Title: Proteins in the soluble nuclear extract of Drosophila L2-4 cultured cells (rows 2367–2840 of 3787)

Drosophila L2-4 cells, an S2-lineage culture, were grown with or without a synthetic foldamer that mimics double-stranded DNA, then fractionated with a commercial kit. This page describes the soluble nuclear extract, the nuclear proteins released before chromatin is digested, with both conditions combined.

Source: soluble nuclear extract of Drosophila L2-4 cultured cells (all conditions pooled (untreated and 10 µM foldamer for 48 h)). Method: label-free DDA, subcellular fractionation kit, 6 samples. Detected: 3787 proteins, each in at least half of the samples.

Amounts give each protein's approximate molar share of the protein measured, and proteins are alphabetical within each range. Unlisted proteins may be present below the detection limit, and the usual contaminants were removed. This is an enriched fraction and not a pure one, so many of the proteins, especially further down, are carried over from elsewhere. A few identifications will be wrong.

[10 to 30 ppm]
* 4EHP, Eukaryotic translation initiation factor 4E homologous protein, isoform A
* ABCB7, ATP binding cassette subfamily B member 7, isoform B
* Ack-like, Activated Cdc42 kinase-like
* Acyp2, Acylphosphatase-2
* AgmNAT, Agmatine N-acetyltransferase
* AIF, Putative apoptosis-inducing factor 1, mitochondrial
* Ankle2, Ankyrin repeat and LEM domain-containing protein 2 homolog
* aPKC, Atypical protein kinase C
* APP-BP1, Nedd8-activating enzyme E1 regulatory subunit
* Arfrp1, ADP-ribosylation factor related protein 1
* bbc, Bb in a boxcar, isoform E
* BcDNA:RH17411, GEO09647p1
* betaggt-II, Geranylgeranyl transferase type-2 subunit beta
* Bhmt, Betaine-homocysteine S-methyltransferase
* bif, Bifocal, isoform D
* boi, Brother of ihog, isoform B
* brn, Beta-1,3-galactosyltransferase brn
* BubR1, Bub1-related kinase
* c12.1, Protein CWC15 homolog
* CalpB, Calpain-B
* CaMKII, Calcium/calmodulin-dependent protein kinase type II alpha chain
* Cdk7, Cell division protein kinase 7
* cg, Combgap, isoform F
* CG12096, 26S proteasome non-ATPase regulatory subunit 5
* CG12945-RB, Uncharacterized protein, isoform C
* CG14184-RB, Late endosomal/lysosomal adaptor and MAPK and MTOR activator 1
* CG14722, WD repeat-containing protein 55 homolog
* CG15099, Protein DOP1 homolog
* CG15869, Uncharacterized protein, isoform C
* CG17141, Mitochondrial ribosome-associated GTPase 1
* CG1789, Probable U3 small nucleolar RNA-associated protein 11
* CG4410, Coenzyme Q8
* CG4951, Uncharacterized protein CG4951
* CG5645, Protein KRI1 homolog
* cg5800, RNA helicase
* CG6263, Phospholipid-transporting ATPase
* CG7477, RE59232p
* CG7611, WD repeat-containing protein 26 homolog
* CG7656-RA, Uncharacterized protein, isoform A
* CG8026-RB, MIP14680p
* CG9393, Metaxin-1 homolog
* CG9798, Elongation of very long chain fatty acids protein
* Clamp, Transcription factor Clamp
* cN-IIIB, 7-methylguanosine phosphate-specific 5'-nucleotidase
* colt, Congested-like trachea protein
* CrebB, Cyclic AMP response element-binding protein B
* crol, Crooked legs, isoform F
* Csk, Tyrosine-protein kinase
* csw, Tyrosine-protein phosphatase corkscrew
* Ctr9, Ctr9, isoform A
* Cyp9c1, Cytochrome P450 9c1
* d3635, 2',5'-phosphodiesterase 12
* dally, Division abnormally delayed protein
* Dbp21E2, DEAD box protein 21E2
* Dhdds, Alkyl transferase
* Dlg5, Discs large 5, isoform A
* Dmel\CG10194, GH04973p
* Dmel\CG10195, RE56218p
* Dmel\CG11807, SD03973p
* Dmel\CG12121, RE59932p
* Dmel\CG1265, Solute carrier family 66 member 3
* Dmel\CG13126, RE01590p
* Dmel\CG13384, SD05512p
* Dmel\CG13795, FI17140p1
* Dmel\CG14346, AT26258p
* Dmel\CG14352, Regulatory protein zeste
* Dmel\CG15107, Regulatory protein zeste
* Dmel\CG1671, LD47550p
* Dmel\CG16721, LD23868p
* Dmel\CG17219, Histidine protein methyltransferase 1 homolog
* Dmel\CG17249, LD14179p
* Dmel\CG18528, RE57978p
* Dmel\CG2100, GM13341p
* Dmel\CG2260, LD41718p
* Dmel\CG32109, RE60105p
* Dmel\CG41099, Uncharacterized protein, isoform B
* Dmel\CG4338, 18S rRNA aminocarboxypropyltransferase
* Dmel\CG4592, Enoyl-CoA delta isomerase 1, mitochondrial
* Dmel\CG4611, RE45108p
* Dmel\CG5447, Ras modification protein ERF4
* Dmel\CG6293, LD30822p
* Dmel\CG7275, DDB1- and CUL4-associated factor 13
* Dmel\CG7685, Uncharacterized protein, isoform B
* Dmel\CG8187, LD35843p
* Dmel\CG8237, LD27256p
* Dmel\CG8300, LP10445p
* Dmel\CG8441, LD38910p
* Dmel\CG8461, rRNA biogenesis protein RRP36
* Dmel\CG8607, Uncharacterized protein
* Dmel\CG9018, Uncharacterized protein, isoform A
* Dmel\CG9175, FI09914p
* Dmel\CG9300, Nucleolar protein 11
* Dmel\CG9372, Phenoloxidase-activating factor 2
* Dmel\CG9578, TIP41-like protein
* Dmel\CG9581, GH19483p
* Dmel\CG9799, WD repeat-containing protein 55 homolog
* dmGlut, Dietary and metabolic glutamate transporter
* DmP29, LD24657p
* dock, SH2/SH3 adapter protein dreadlocks
* Dph2, 2-(3-amino-3-carboxypropyl)histidine synthase subunit 2
* e(r), Protein enhancer of rudimentary
* Eaf6, Chromatin modification-related protein MEAF6
* elm, Ethanol sensitive with low memory, isoform A
* EndoG, Endonuclease
* Exo70, Exocyst complex component 7
* faf, Probable ubiquitin carboxyl-terminal hydrolase FAF
* fand, Pre-mRNA-splicing factor syf1 homolog
* Fdx1, Adrenodoxin-like protein 1, mitochondrial
* FLASH, FLICE-associated huge protein, isoform A
* FRG1, Protein FRG1 homolog
* g, AP-3 complex subunit delta
* Gart, Trifunctional purine biosynthetic protein adenosine-3
* garz, Gartenzwerg, isoform B
* gas, carboxylesterase
* Gem4b/Glos/Gem4c, Gem-associated protein 4b
* gh06087, Uncharacterized protein, isoform A
* gi23171351, FI21235p1
* GluRS-m, Glutamyl-tRNA synthetase
* Golgin245, Golgin-245
* Gos28, Golgi SNAP receptor complex member 1
* heix, UbiA prenyltransferase domain-containing protein 1 homolog
* holn1, CD2 antigen cytoplasmic tail-binding protein 2 homolog
* Hsf, Heat shock factor protein
* HSP20, NudC domain-containing protein 1
* Hyccin, GH21176p
* Ibf2, Insulator binding factor 2
* IKKbeta, Inhibitor of nuclear factor kappa-B kinase subunit beta
* Ip259, Ribosome biogenesis protein NSA2 homolog
* isoQC, Glutaminyl-peptide cyclotransferase
* JhI-21, Amino acid transporter protein JHI-21
* jim, Jim, isoform I
* kri, Krishah, isoform A
* krimp, Tudor domain-containing protein krimp
* L
* l(1)G0196, Inositol hexakisphosphate and diphosphoinositol-pentakisphosphate kinase
* l(1)G0289, LD40707p
* l(3)07882, Nucleolar protein 14 homolog
* LanB1, Laminin subunit beta-1
* LanB2, Laminin subunit gamma-1
* LBR, Lamin-B receptor
* LD30049, LD30049p
* levy, Levy, isoform A
* lola, Longitudinals lacking protein, isoform G
* Lst8, Protein LST8 homolog
* Ltn1, E3 ubiquitin-protein ligase listerin
* mahj, Protein mahjong
* MAN1, Inner nuclear membrane protein Man1
* mask, Ankyrin repeat and KH domain-containing protein mask
* MED17, Mediator of RNA polymerase II transcription subunit 17
* MED18, Mediator of RNA polymerase II transcription subunit 18
* MED20, Mediator of RNA polymerase II transcription subunit 20
* MED27, Mediator of RNA polymerase II transcription subunit 27
* mEFTu2, Elongation factor Tu, mitochondrial
* mei-38, FI07204p
* Mfap1, Microfibrillar-associated protein 1
* mip120, Protein lin-54 homolog
* mnb, Serine/threonine-protein kinase minibrain
* mnd, LD25378p
* mof, Histone acetyltransferase MOF
* mRF1, LD18447p
* mRpL22, Large ribosomal subunit protein uL22m
* mRpL32, Large ribosomal subunit protein bL32m
* mRpL35, Large ribosomal subunit protein bL35m
* mRpL4, Large ribosomal subunit protein uL4m
* mRpL43, Mitochondrial ribosomal protein L43
* mRpL46, 39S ribosomal protein L46, mitochondrial
* mRpS11, Mitochondrial ribosomal protein S11
* mRpS7, Small ribosomal subunit protein uS7m
* Mt2, Methyltransferase 2, isoform C
* mTTF, Transcription termination factor, mitochondrial
* mxt, Eukaryotic translation initiation factor 4E-binding protein Mextli
* nAChRbeta3, Nicotinic acetylcholine receptor beta 3 (Dbeta3) subunit
* ND-B18, NADH dehydrogenase [ubiquinone] 1 beta subcomplex subunit 7
* nes, Lysophospholipid acyltransferase 5
* Nipped-B, Nipped-B protein
* nrv2, Sodium/potassium-transporting ATPase subunit beta-2
* Ns4, Guanine nucleotide-binding protein-like 1
* Nse4, Non-structural maintenance of chromosomes element 4
* Ntmt, Alpha N-terminal protein methyltransferase 1
* NtR, NtR, isoform B
* nudE, Nuclear distribution protein nudE homolog
* Ocrl, Phosphoinositide 5-phosphatase
* Oga, O-GlcNAcase
* Orc2, Origin recognition complex subunit 2
* Paf-AHalpha, Platelet-activating factor acetylhydrolase IB subunit beta homolog
* Parg, Poly(ADP-ribose) glycohydrolase
* path, Proton-coupled amino acid transporter-like protein pathetic
* Pcif1, FI17508p1
* Pex16, Peroxisomal membrane protein PEX16
* Pex19, Peroxin-19
* Pgm1, Phosphoglucomutase 1
* PheRS-m, Probable phenylalanine--tRNA ligase, mitochondrial
* PIG-F, Phosphatidylinositol glycan anchor biosynthesis class F
* PIG-U, LD37974p
* Pmp70, Peroxisomal membrane protein 70 kDa, isoform C
* poe, Protein purity of essence
* PolD2, DNA polymerase delta subunit 2
* POLDIP2, GH11824p
* PolE2, DNA polymerase epsilon subunit 2
* Polr3H, DNA-directed RNA polymerase III subunit RPC8
* polybromo, Polybromo
* Ppt1, Palmitoyl-protein thioesterase 1
* Pss, Phosphatidylserine synthase
* Ptpa, Serine/threonine-protein phosphatase 2A activator
* Q9VA71, FI19924p1
* qkr54B, Quaking related 54B, isoform A
* r2d2, LD06392p
* Rabex-5, Rabaptin-5-associated exchange factor for Rab5
* RagA-B, GH04846p
* Rassf, LD40758p
* Rcd5, GH01794p
* Rep, Rab proteins geranylgeranyltransferase component A
* Rexo5, LD29573p
* RhoGAP68F, Rho GTPase-activating protein 68F
* RhoGAP71E, Rho GTPase activating protein at 71E, isoform F
* RhoGEF2, Rho guanine nucleotide exchange factor 2, isoform G
* rig, Gem-associated protein 5
* RNaseZ, Ribonuclease Z, mitochondrial
* rogdi, Protein rogdi
* Rpp25, FI09323p
* salsa, RNA helicase aquarius
* Sap47, Synapse-associated protein of 47 kDa
* scny, Ubiquitin carboxyl-terminal hydrolase 36
* Sec10, Exocyst complex component 5
* Sec3, Exocyst complex component 1
* Sema2a, Semaphorin-2A
* Sep5, Septin
* Sfxn2, Sideroflexin-2
* Shc, DShc protein
* shot, Short stop, isoform H
* shu, Inactive peptidyl-prolyl cis-trans isomerase shutdown
* sip3, E3 ubiquitin-protein ligase HRD1
* SMC5, Structural maintenance of chromosomes protein 5
* Smg5, LD36341p
* Sms, RE15265p
* Smu1, WD40 repeat-containing protein SMU1
* snama, Something that sticks like glue, isoform A
* Snap29, LD03592p
* Sodh-2, Polyol dehydrogenase
* Spf45, Splicing factor 45
* spin, Protein spinster
* Spx, Splicing factor 3B subunit 4
* sra, Protein sarah
* srp, Box A-binding factor
* Srp54, LD29830p
* SRPK, SR protein kinase, isoform A
* Srrm234, Serine-arginine repetitive matrix 2/3/4, isoform A
* strat, Guanine nucleotide exchange factor MSS4 homolog
* Sur-8, Leucine-rich repeat protein soc-2 homolog
* Swim, RE01730p
* Syf2, Pre-mRNA-splicing factor Syf2
* Sym, Symplekin
* Taf6, Transcription initiation factor TFIID subunit 6
* Taf9, Transcription initiation factor TFIID subunit 9
* Tango1, Transport and Golgi organization protein 1
* Tango4, Pleiotropic regulator 1
* Tao, Serine/threonine-protein kinase Tao
* Taz, Tafazzin
* Tbc1d15-17, TBC1 domain family member 15
* Tbc1d22, LD44506p
* TBCD, Tubulin-specific chaperone D
* Tcs1, Threonylcarbamoyl-AMP synthase
* Ten-m, Teneurin-m
* TfIIA-L, Transcription initiation factor IIA subunit 1
* TfIIB, Transcription initiation factor IIB
* Thg, Probable tRNA(His) guanylyltransferase
* tho2, THO complex subunit 2
* thoc7, THO complex protein 7
* Tmem70, Transmembrane protein 70 homolog, mitochondrial
* Tmep, SD03655p
* Top1, DNA topoisomerase 1
* trio, Trio, isoform A
* Ttd14, TRPL translocation defect protein 14
* Ube4B, Ubiquitin conjugation factor E4 B
* Ufc1, Ubiquitin-fold modifier-conjugating enzyme 1
* unmet, Carnosine N-methyltransferase unmet
* velo, LD44235p
* Vps13, Intermembrane lipid transfer protein Vps13
* vtd, FI11703p
* Vti1a, LD27967p
* Wdr37, WD repeat-containing protein 37
* Wdr92, IP21091p
* Xpac, DNA repair protein complementing XP-A cells homolog
* YME1L, ATP-dependent zinc metalloprotease YME1L
* Yod1, Ubiquitin thioesterase Otu1
* Ythdc1, YTH domain-containing protein 1
* yuri, Yuri gagarin, isoform B
* zf30C, LD23102p

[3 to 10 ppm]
* 152078_at, glutaryl-CoA dehydrogenase (ETF)
* abo, Abnormal oocyte
* AC, GH08173p
* Acbp8, LD35087p
* ADD1, ADD domain-containing protein 1, isoform A
* Ae2, Anion exchange protein
* anon-21Ca, RE22315p
* ATPW, ATP synthase subunit s, mitochondrial
* BcDNA.GH04978, PRP4 pre-mRNA-processing factor 4 homolog
* betaTub97EF, Tubulin beta chain
* Brd7-9, Bromodomain containing 7/9
* ca, Claret, isoform A
* Cap-G, Chromosome associated protein G, isoform F
* Caper, Caper, isoform A
* Ccdc6, LD23434p
* Ccm3, Cerebral cavernous malformation 3
* CDC40, Pre-mRNA-processing factor 17
* Cdc42, Cdc42 homolog
* Cdk9, Cyclin-dependent kinase 9
* CG13638, E3 ubiquitin-protein transferase MAEA
* CG13690, Ribonuclease H2 subunit A
* CG15187, Uncharacterized protein, isoform C
* CG1677-RA, Uncharacterized protein, isoform D
* CG17118, Replication termination factor 2
* CG2691, RRP12-like protein
* CG2990-RB, DNA replication ATP-dependent helicase/nuclease
* CG31915, Glycosyltransferase 25 family member
* CG3430, Mini-chromosome maintenance complex-binding protein
* cg4266, Insulator su(Hw) mRNA adaptor, isoform D
* CG5196-RA, Palmitoyltransferase
* CG5316, Aprataxin-like protein
* CG5543, Gastrulation defective protein 1 homolog
* CG7065, Uncharacterized protein CG7065
* CG9153-RB, HECT and RLD domain containing E3 ubiquitin ligase 4, isoform A
* Cip4, Cdc42-interacting protein 4, isoform J
* cm, Carmine, isoform A
* cnn, Centrosomin
* cno, Canoe, isoform C
* Cog6, Conserved oligomeric Golgi complex subunit 6
* Cog7, Conserved oligomeric Golgi complex subunit 7
* COQ7, 5-demethoxyubiquinone hydroxylase, mitochondrial
* cos, Kinesin-like protein costa
* Cpsf100, Probable cleavage and polyadenylation specificity factor subunit 2
* CT35580, LD10349p
* D19B, D19B
* dare, NADPH:adrenodoxin oxidoreductase, mitochondrial
* Dbp45A, Probable ATP-dependent RNA helicase Dbp45A
* Der-2, Derlin
* dgt5, Augmin complex subunit dgt5
* Dmel\CG10132, GH25853p
* Dmel\CG11586, LD44732p
* Dmel\CG1227, non-specific serine/threonine protein kinase
* Dmel\CG1275, Uncharacterized protein, isoform D
* Dmel\CG14544, tRNA (adenine(58)-N(1))-methyltransferase catalytic subunit TRMT61A
* Dmel\CG14971, FI19868p1
* Dmel\CG17233, Uncharacterized protein, isoform H
* Dmel\CG17597, propanoyl-CoA C-acyltransferase
* Dmel\CG2765, MIP21584p
* Dmel\CG2875, LD21615p
* Dmel\CG2938, LD22456p
* Dmel\CG30059, SD03412p
* Dmel\CG31223, HIT-type domain-containing protein
* Dmel\CG3335, RRM domain-containing protein
* Dmel\CG3594, FI01540p
* Dmel\CG3625, GH04039p
* Dmel\CG3652, Protein YIPF
* Dmel\CG3662, Integral membrane protein 2
* Dmel\CG6769, LD10434p
* Dmel\CG7289, LD12115p
* Dmel\CG7382, Mitochondrial import inner membrane translocase subunit Tim21
* Dmel\CG7889, FI07229p
* Dmel\CG8360, Cytidine deaminase
* Dmel\CG8613, RE10908p
* Dmel\CG9636, Uncharacterized protein, isoform D
* Dnz1, Palmitoyltransferase
* Dp, Transcription factor Dp
* Edem2, alpha-1,2-Mannosidase
* EG:22E5.7, GH10944p
* EG:25E8.3, U3 small nucleolar RNA-associated protein 15 homolog
* egl, Egalitarian, isoform B
* Elys, Protein ELYS homolog
* Fas1, Fasciclin-1
* fzy, Cell division cycle protein 20 homolog
* GalT4, LD29807p
* GAPcenA, GTPase activating protein and centrosome-associated, isoform A
* GCC88, GRIP and coiled-coil domain containing 88 kDa
* Gs1, Glutamine synthetase 1, mitochondrial
* Hen1, Small RNA 2'-O-methyltransferase
* Hexo1, Beta-N-acetylhexosaminidase
* Hmt-1, ABC-type heme transporter ABCB6
* Hsp70Aa/Hsp70Ab/Hsp70Bbb/…, Major heat shock 70 kDa protein Aa
* hzg, Phosphatase Herzog
* ifc, Sphingolipid delta(4)-desaturase DES1
* IntS12, Integrator complex subunit 12
* JIL-1, Chromosomal serine/threonine-protein kinase JIL-1
* Kap-alpha1, Importin subunit alpha
* ken, Transcription factor Ken
* key, NF-kappa-B essential modulator
* l(1)10Bb, Protein BUD31 homolog
* l(3)05822, LD44138p
* l(3)mbt, LD05287p
* Larp7, La ribonucleoprotein domain family member 7
* LP06294.5prime, LP17136p
* Marf, Transmembrane GTPase Marf
* MBD-like, Methyl-CpG binding domain protein-like, isoform B
* mbt, Serine/threonine-protein kinase PAK mbt
* MED14, Mediator of RNA polymerase II transcription subunit 14
* MED19, Mediator of RNA polymerase II transcription subunit 19
* Mettl2, tRNA N(3)-methylcytidine methyltransferase Mettl2
* mfrn, Mitoferrin
* MFS14, Putative inorganic phosphate cotransporter
* mIF3, IP07950p
* mindy3, Ubiquitin carboxyl-terminal hydrolase MINDY-3 homolog
* Miro, Mitochondrial Rho GTPase
* mrj, DnaJ-related co-chaperone MRJ
* mRpL11, Large ribosomal subunit protein uL11m
* mRpS24, Small ribosomal subunit protein uS3m
* mRpS35, LD06441p
* mrva, Lysosomal dipeptide transporter MFSD1
* Msh6, Probable DNA mismatch repair protein Msh6
* MTA1-like, Metastasis associated 1-like, isoform B
* mus101, Mutagen-sensitive 101
* Myo31DF, Unconventional myosin ID
* Nazo, Protein Nazo
* ncm, Pre-mRNA-splicing factor CWC22 homolog
* ND-13B, NADH dehydrogenase (Ubiquinone) 13 kDa B subunit
* ND-51, NADH dehydrogenase [ubiquinone] flavoprotein 1, mitochondrial
* NdufAF4, NADH dehydrogenase [ubiquinone] 1 alpha subcomplex assembly factor 4
* Noc1, Nucleolar complex protein 1
* Noc3, Nucleolar complex protein 3
* Npc1a, Niemann-Pick type C-1a, isoform E
* nsl1, Non-specific lethal 1, isoform F
* or, Adaptor protein complex AP-3 small chain sigma3
* osi, Electron transfer flavoprotein regulatory factor 1 homolog
* p115, General vesicular transport factor p115
* Patronin, Patronin
* PEK, Eukaryotic translation initiation factor 2-alpha kinase
* PhLP1, Phosducin-like protein 1
* Pi4KIIalpha, Phosphatidylinositol 4-kinase type 2
* PIP4K, Phosphatidylinositol 5-phosphate 4-kinase, isoform A
* Pitslre, Serine/threonine-protein kinase PITSLRE
* pn, EG:152A3.5 protein (Fbgn0003116
* Pngl, Peptide-N(4)-(N-acetyl-beta-glucosaminyl)asparagine amidase
* Polr3C, DNA-directed RNA polymerase III subunit RPC3
* Ppat-Dpck, Bifunctional phosphopantetheine adenylyltransferase - Dephospho-CoA kinase
* Prp38, Pre-mRNA-splicing factor 38
* Psn, Presenilin homolog
* ptch, 28S rRNA (uridine-N(3))-methyltransferase
* pum, Maternal protein pumilio
* rdgBbeta, Cytoplasmic phosphatidylinositol transfer protein 1
* RhoGAP16F, FI19895p1
* RIOK1, Serine/threonine-protein kinase RIO1
* rnh1, Ribonuclease H1
* Rok, Non-specific serine/threonine protein kinase
* Sara, Zinc finger FYVE domain-containing protein
* scrib, Protein lap4
* Sec15, Exocyst complex component 6
* SF1, Branchpoint-bridging protein
* Sf3a2, Splicing factor 3A subunit 2
* sigmar, Protein salivary glands marred
* Sirt4, NAD-dependent protein deacylase Sirt4
* spoon, GM14014p
* Su(fu), Suppressor of fused homolog
* sub, Kinesin-like protein subito
* Syx16, Syntaxin 16
* Tdp1, Tyrosyl-DNA phosphodiesterase 1
* Tdrd3, Tudor domain-containing protein 3
* thoc5, THO complex subunit 5
* thoc6, THO complex subunit 6
* Top3alpha, DNA topoisomerase 3-alpha
* TRAM, Translocating chain-associated membrane protein
* Trl, Transcription activator GAGA
* Tsp42Ea, Tetraspanin
* Tsp86D, Tetraspanin
* Tsp96F, Tetraspanin
* Ube4A, Ubiquitin conjugation factor E4 A
* Ufsp2, Probable Ufm1-specific protease 2
* unk, RING finger protein unkempt
* uzip, Protein unzipped
* Vrp1, GH25793p
* waw, Translation factor waclaw, mitochondrial
* XRCC1, FI04011p
* Ythdf, YTH domain-containing family protein
* ytr, U4/U6.U5 small nuclear ribonucleoprotein 27 kDa protein
* Zfrp8, Zinc finger protein RP-8, isoform A
* ZnT49B, Solute carrier family 30 member 9